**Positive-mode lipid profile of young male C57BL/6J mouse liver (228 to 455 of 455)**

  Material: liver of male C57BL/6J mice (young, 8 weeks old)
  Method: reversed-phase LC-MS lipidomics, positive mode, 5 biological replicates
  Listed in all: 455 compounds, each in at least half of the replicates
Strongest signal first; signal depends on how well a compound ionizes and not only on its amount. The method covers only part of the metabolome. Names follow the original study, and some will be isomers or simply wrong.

{"rank": 228, "metabolite": "PC 38:0"}
{"rank": 229, "metabolite": "Retinyl linoleate"}
{"rank": 230, "metabolite": "TG 55:3"}
{"rank": 231, "metabolite": "DG 36:5"}
{"rank": 232, "metabolite": "TG 57:10"}
{"rank": 233, "metabolite": "TG 50:8"}
{"rank": 234, "metabolite": "PC O-36:3"}
{"rank": 235, "metabolite": "DG 34:0"}
{"rank": 236, "metabolite": "PC O-38:0"}
{"rank": 237, "metabolite": "SM with a 23:2 acyl chain"}
{"rank": 238, "metabolite": "CAR 18:2;O"}
{"rank": 239, "metabolite": "LPC 23:0"}
{"rank": 240, "metabolite": "PC O-38:7"}
{"rank": 241, "metabolite": "TG 48:0"}
{"rank": 242, "metabolite": "TG 51:1"}
{"rank": 243, "metabolite": "CAR 18:3"}
{"rank": 244, "metabolite": "CAR 12:0"}
{"rank": 245, "metabolite": "PC 33:0"}
{"rank": 246, "metabolite": "CAR 17:0"}
{"rank": 247, "metabolite": "TG 51:6"}
{"rank": 248, "metabolite": "CAR 16:0;O"}
{"rank": 249, "metabolite": "TG 58:5"}
{"rank": 250, "metabolite": "LPC O-16:0"}
{"rank": 251, "metabolite": "SM with a 19:0 acyl chain"}
{"rank": 252, "metabolite": "DG 38:7"}
{"rank": 253, "metabolite": "LPC 14:0"}
{"rank": 254, "metabolite": "LPC 25:0"}
{"rank": 255, "metabolite": "SM 16:0;O2"}
{"rank": 256, "metabolite": "PC 33:1"}
{"rank": 257, "metabolite": "PC 39:7"}
{"rank": 258, "metabolite": "SM with a 15:1 acyl chain"}
{"rank": 259, "metabolite": "DG 35:3"}
{"rank": 260, "metabolite": "TG 51:7"}
{"rank": 261, "metabolite": "SM with a 26:2 acyl chain"}
{"rank": 262, "metabolite": "SM with a 14:1 acyl chain"}
{"rank": 263, "metabolite": "PC 44:12"}
{"rank": 264, "metabolite": "TG 62:11"}
{"rank": 265, "metabolite": "TG 60:7"}
{"rank": 266, "metabolite": "DG 35:1"}
{"rank": 267, "metabolite": "TG 64:16"}
{"rank": 268, "metabolite": "CAR 20:0"}
{"rank": 269, "metabolite": "CAR 14:2"}
{"rank": 270, "metabolite": "LPC O-20:0"}
{"rank": 271, "metabolite": "TG 66:18"}
{"rank": 272, "metabolite": "DG 32:2"}
{"rank": 273, "metabolite": "DG 40:5"}
{"rank": 274, "metabolite": "TG 57:6"}
{"rank": 275, "metabolite": "CAR 20:3"}
{"rank": 276, "metabolite": "TG 64:17"}
{"rank": 277, "metabolite": "DG 40:3"}
{"rank": 278, "metabolite": "DG 38:1"}
{"rank": 279, "metabolite": "DG 40:2"}
{"rank": 280, "metabolite": "SM with a 24:3 acyl chain"}
{"rank": 281, "metabolite": "TG 59:9"}
{"rank": 282, "metabolite": "LPC 26:1"}
{"rank": 283, "metabolite": "SM 18:1;O2/20:1"}
{"rank": 284, "metabolite": "TG 59:8"}
{"rank": 285, "metabolite": "PC 42:0"}
{"rank": 286, "metabolite": "PC 44:2"}
{"rank": 287, "metabolite": "CAR 16:1;O"}
{"rank": 288, "metabolite": "SM 18:1;O2/18:1"}
{"rank": 289, "metabolite": "CAR 19:0"}
{"rank": 290, "metabolite": "TG 52:10"}
{"rank": 291, "metabolite": "DG O-38:2"}
{"rank": 292, "metabolite": "SM with a 13:0 acyl chain"}
{"rank": 293, "metabolite": "SM with a 18:2 acyl chain"}
{"rank": 294, "metabolite": "DG 37:2"}
{"rank": 295, "metabolite": "DG 33:1"}
{"rank": 296, "metabolite": "TG 58:4"}
{"rank": 297, "metabolite": "MG 20:4"}
{"rank": 298, "metabolite": "DG O-36:2"}
{"rank": 299, "metabolite": "PC O-34:2"}
{"rank": 300, "metabolite": "CAR 20:1;O"}
{"rank": 301, "metabolite": "DG O-36:1"}
{"rank": 302, "metabolite": "PC 31:0"}
{"rank": 303, "metabolite": "LPC 17:1"}
{"rank": 304, "metabolite": "LPC O-18:1"}
{"rank": 305, "metabolite": "LPC 22:4"}
{"rank": 306, "metabolite": "DG 42:3"}
{"rank": 307, "metabolite": "CAR 19:1"}
{"rank": 308, "metabolite": "LPC O-18:0"}
{"rank": 309, "metabolite": "CAR 6:0"}
{"rank": 310, "metabolite": "CAR 10:0"}
{"rank": 311, "metabolite": "SM with a 25:2 acyl chain"}
{"rank": 312, "metabolite": "CAR 15:0"}
{"rank": 313, "metabolite": "PC 44:1"}
{"rank": 314, "metabolite": "CoA 18:1"}
{"rank": 315, "metabolite": "TG 59:10"}
{"rank": 316, "metabolite": "TG 57:11"}
{"rank": 317, "metabolite": "SM with a 21:1 acyl chain"}
{"rank": 318, "metabolite": "DG O-38:1"}
{"rank": 319, "metabolite": "LPC 19:1"}
{"rank": 320, "metabolite": "TG 56:2"}
{"rank": 321, "metabolite": "CAR 17:1"}
{"rank": 322, "metabolite": "DG 42:8"}
{"rank": 323, "metabolite": "LPC 22:1"}
{"rank": 324, "metabolite": "SM with a 22:2 acyl chain"}
{"rank": 325, "metabolite": "DG 34:4"}
{"rank": 326, "metabolite": "CAR 14:0;O"}
{"rank": 327, "metabolite": "CAR 12:1"}
{"rank": 328, "metabolite": "DG 37:3"}
{"rank": 329, "metabolite": "PC 37:0"}
{"rank": 330, "metabolite": "CAR 8:0"}
{"rank": 331, "metabolite": "CAR 20:2;O"}
{"rank": 332, "metabolite": "DG O-34:0"}
{"rank": 333, "metabolite": "Linoleoyl-CoA"}
{"rank": 334, "metabolite": "CAR 14:1;O"}
{"rank": 335, "metabolite": "CAR 16:2;O"}
{"rank": 336, "metabolite": "PC 31:1"}
{"rank": 337, "metabolite": "PC 37:5"}
{"rank": 338, "metabolite": "DG O-42:6"}
{"rank": 339, "metabolite": "CAR 13:0"}
{"rank": 340, "metabolite": "CAR 24:1"}
{"rank": 341, "metabolite": "DG 39:2"}
{"rank": 342, "metabolite": "TG 62:10"}
{"rank": 343, "metabolite": "CAR 22:4"}
{"rank": 344, "metabolite": "PC O-34:5"}
{"rank": 345, "metabolite": "DG 42:2"}
{"rank": 346, "metabolite": "DG O-40:6"}
{"rank": 347, "metabolite": "DG 33:2"}
{"rank": 348, "metabolite": "CAR 5:0"}
{"rank": 349, "metabolite": "DG 40:4"}
{"rank": 350, "metabolite": "DG 37:1"}
{"rank": 351, "metabolite": "PC O-38:2"}
{"rank": 352, "metabolite": "CAR 22:6 or Coenzyme Q4"}
{"rank": 353, "metabolite": "DG O-38:6"}
{"rank": 354, "metabolite": "LPC 21:0"}
{"rank": 355, "metabolite": "CAR 15:1"}
{"rank": 356, "metabolite": "TG 59:7"}
{"rank": 357, "metabolite": "Retinyl ester 16:1"}
{"rank": 358, "metabolite": "Retinyl stearate"}
{"rank": 359, "metabolite": "SM with a 17:0 acyl chain"}
{"rank": 360, "metabolite": "TG 55:2"}
{"rank": 361, "metabolite": "CAR 18:0;O"}
{"rank": 362, "metabolite": "DG O-40:3"}
{"rank": 363, "metabolite": "TG 53:1"}
{"rank": 364, "metabolite": "CoA 16:0"}
{"rank": 365, "metabolite": "DG O-36:0"}
{"rank": 366, "metabolite": "DG 42:6"}
{"rank": 367, "metabolite": "TG 58:3"}
{"rank": 368, "metabolite": "CAR 22:1"}
{"rank": 369, "metabolite": "SM with a 12:0 acyl chain"}
{"rank": 370, "metabolite": "MG 16:1"}
{"rank": 371, "metabolite": "TG 57:5"}
{"rank": 372, "metabolite": "TG 57:4"}
{"rank": 373, "metabolite": "Sphinganine"}
{"rank": 374, "metabolite": "DG 40:1"}
{"rank": 375, "metabolite": "DG O-40:7"}
{"rank": 376, "metabolite": "CAR 12:0;O"}
{"rank": 377, "metabolite": "CAR 14:2;O"}
{"rank": 378, "metabolite": "PC O-36:7"}
{"rank": 379, "metabolite": "DG O-40:2"}
{"rank": 380, "metabolite": "SM 14:0;O2"}
{"rank": 381, "metabolite": "TG 54:1"}
{"rank": 382, "metabolite": "MG 22:5"}
{"rank": 383, "metabolite": "TG 53:10"}
{"rank": 384, "metabolite": "MG O-18:0"}
{"rank": 385, "metabolite": "MG 20:1"}
{"rank": 386, "metabolite": "CAR 22:5"}
{"rank": 387, "metabolite": "TG 62:9"}
{"rank": 388, "metabolite": "PC 44:8"}
{"rank": 389, "metabolite": "DG O-40:5"}
{"rank": 390, "metabolite": "PC 39:8"}
{"rank": 391, "metabolite": "LPC 24:2"}
{"rank": 392, "metabolite": "CAR 10:0;O"}
{"rank": 393, "metabolite": "SM with a 19:1 acyl chain"}
{"rank": 394, "metabolite": "Tetradecenoyl-CoA"}
{"rank": 395, "metabolite": "LPC 24:6"}
{"rank": 396, "metabolite": "TG 62:8"}
{"rank": 397, "metabolite": "DG 42:5"}
{"rank": 398, "metabolite": "CAR 13:1"}
{"rank": 399, "metabolite": "MG 18:3"}
{"rank": 400, "metabolite": "DG O-34:1"}
{"rank": 401, "metabolite": "DG O-40:4"}
{"rank": 402, "metabolite": "TG 60:6"}
{"rank": 403, "metabolite": "CAR 22:2"}
{"rank": 404, "metabolite": "MG 20:2"}
{"rank": 405, "metabolite": "CAR 18:3;OH"}
{"rank": 406, "metabolite": "LPC 24:5"}
{"rank": 407, "metabolite": "LPC O-18:2"}
{"rank": 408, "metabolite": "CAR 8:0;OH"}
{"rank": 409, "metabolite": "CAR 20:0;OH"}
{"rank": 410, "metabolite": "Retinyl ester 17:0"}
{"rank": 411, "metabolite": "DG O-38:5"}
{"rank": 412, "metabolite": "CoA 20:4"}
{"rank": 413, "metabolite": "CAR 10:1"}
{"rank": 414, "metabolite": "CAR 17:2"}
{"rank": 415, "metabolite": "SM 21:0;O2"}
{"rank": 416, "metabolite": "MG 17:0"}
{"rank": 417, "metabolite": "TG 56:1"}
{"rank": 418, "metabolite": "CAR 7:0"}
{"rank": 419, "metabolite": "CAR 22:3"}
{"rank": 420, "metabolite": "TG 58:2"}
{"rank": 421, "metabolite": "Eicosapentaenoyl-CoA"}
{"rank": 422, "metabolite": "LPC 22:2"}
{"rank": 423, "metabolite": "LPC 26:2"}
{"rank": 424, "metabolite": "DG 39:4"}
{"rank": 425, "metabolite": "CAR 20:5;OH"}
{"rank": 426, "metabolite": "CAR 12:1;O"}
{"rank": 427, "metabolite": "Decanoyl-CoA"}
{"rank": 428, "metabolite": "CAR 20:4;OH"}
{"rank": 429, "metabolite": "Retinyl ester 20:3"}
{"rank": 430, "metabolite": "MG 22:4"}
{"rank": 431, "metabolite": "CAR 26:1"}
{"rank": 432, "metabolite": "LPC 23:1"}
{"rank": 433, "metabolite": "Dodecanoyl-CoA"}
{"rank": 434, "metabolite": "Valeryl-CoA"}
{"rank": 435, "metabolite": "Retinyl ester 17:1"}
{"rank": 436, "metabolite": "DG O-38:7"}
{"rank": 437, "metabolite": "DG O-40:1"}
{"rank": 438, "metabolite": "CAR 15:2"}
{"rank": 439, "metabolite": "CAR 9:0"}
{"rank": 440, "metabolite": "LPC 21:1"}
{"rank": 441, "metabolite": "MG O-18:1"}
{"rank": 442, "metabolite": "CAR 8:1"}
{"rank": 443, "metabolite": "Docosahexaenoyl-CoA"}
{"rank": 444, "metabolite": "Butyryl-CoA"}
{"rank": 445, "metabolite": "CAR 19:0;OH"}
{"rank": 446, "metabolite": "CAR 10:1;OH"}
{"rank": 447, "metabolite": "SM with a 21:2 acyl chain"}
{"rank": 448, "metabolite": "Dodecenoyl-CoA"}
{"rank": 449, "metabolite": "Myristoyl-CoA"}
{"rank": 450, "metabolite": "CAR 24:2"}
{"rank": 451, "metabolite": "MG 22:3"}
{"rank": 452, "metabolite": "MG O-18:2"}
{"rank": 453, "metabolite": "CAR 9:1"}
{"rank": 454, "metabolite": "CAR 7:1"}
{"rank": 455, "metabolite": "LPC 24:4"}